== Sus scrofa Thymopoietin (LOC100622780) [A0A5G2R1G6] ==

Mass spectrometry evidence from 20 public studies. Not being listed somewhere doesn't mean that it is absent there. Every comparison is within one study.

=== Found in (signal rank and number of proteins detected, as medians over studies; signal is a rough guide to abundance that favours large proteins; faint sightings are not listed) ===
skeletal muscle	rank 85 of 780 (1 study)
breast	rank 170 of 2200 (1 study)
airway leukocytes	rank 230 of 2400 (1 study)
pancreas	rank 510 of 6000 (1 study)
ileum	rank 400 of 3300 (1 study)
lung	rank 530 of 4200 (2 studies, 490 to 560)
endometrium	rank 590 of 5100 (1 study)
lung lower lobe	rank 530 of 3200 (1 study)
lung upper lobe	rank 510 of 2900 (1 study)
duodenum	rank 600 of 3500 (1 study)
jejunum	rank 630 of 3500 (1 study)
fermented sausage (Sus scrofa with Lactococcus lactis)	rank 540 of 1900 (1 study)
pituitary gland	rank 1100 of 6400 (1 study)
glomerulus	rank 530 of 1400 (1 study)
cecum	rank 1000 of 3500 (1 study)
distal colon	rank 1000 of 3200 (1 study)
liver	rank 1400 of 5600 (1 study)
small intestine submucosa	rank 710 of 1300 (1 study)
heart	rank 740 of 1400 (1 study)
jejunum (Sus scrofa domesticus with Porcine epidemic diarrhea virus)	rank 730 of 1300 (1 study)
IPEC-J2 cells	rank 940 of 2000 (1 study)
IPEC-J2 cells (Sus scrofa with Salmonella enterica)	rank 950 of 2100 (1 study)
kidney	rank 1200 of 3300 (1 study)
vocal fold	rank 960 of 1600 (1 study)
jejunum	rank 880 of 1300 (1 study)
skeletal muscle	rank 1400 of 3000 (1 study)
heart	rank 1300 of 2400 (1 study)
proximal colon	rank 1700 of 3500 (1 study)
artery	rank 1500 of 2100 (1 study)
stomach fundus	rank 1600 of 2400 (1 study)
caudate nucleus	rank 2500 of 5100 (1 study)
stomach pylorus	rank 2000 of 3000 (1 study)
cerebral cortex	rank 2500 of 4600 (1 study)

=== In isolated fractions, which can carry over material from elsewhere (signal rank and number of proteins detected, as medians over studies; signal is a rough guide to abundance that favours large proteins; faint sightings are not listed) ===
breast, decellularized extracellular matrix	rank 57 of 1300 (1 study)